Positive-mode metabolites of a rifampicin-resistant Mycobacterium tuberculosis strain grown on filters

A rifampicin-resistant Mycobacterium tuberculosis strain was grown on agar-supported filters to mid-log phase without added trehalose. It was quenched in cold organic solvent, lysed with beads and profiled by reversed-phase LC-MS in positive mode. Rifampicin resistance usually arises from mutations in rpoB, the gene for the RNA polymerase beta subunit. The study proposes that rifampicin resistance can pave the way to multidrug resistance through altered trehalose metabolism.

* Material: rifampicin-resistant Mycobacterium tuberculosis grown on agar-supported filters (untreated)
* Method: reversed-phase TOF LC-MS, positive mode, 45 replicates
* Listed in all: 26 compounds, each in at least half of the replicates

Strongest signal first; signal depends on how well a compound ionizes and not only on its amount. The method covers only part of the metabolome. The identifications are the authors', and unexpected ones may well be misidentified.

rank	molecule
1	Pyroglutamic acid
2	Leucine
3	Lysine
4	GABA
5	3-Aminoisobutyric acid
6	Aspartic acid
7	4-Aminobutyraldehyde
8	D-Alanyl-D-alanine
9	O-Acetylhomoserine
10	Homoserine
11	Threonine
12	Guanosine
13	5'-Methylthioadenosine
14	2-Acetylaminoadipic acid
15	Citrulline
16	Ornithine
17	Alanine
18	Histidine
19	beta-Alanine
20	4-Acetamidobutanal
21	4-Guanidinobutanal
22	Guanine
23	2-Aminoadipate 6-semialdehyde
24	Tryptophan
25	Arginine
26	2-Aminoadipic acid

Pyroglutamic acid dominates the signal. This may partly reflect cyclization of glutamine and glutamate during sample handling and in the ion source. Leucine, lysine and the isomer pair GABA and 3-aminoisobutyric acid follow, and isomer pairs such as threonine and homoserine share a single value because they were not resolved.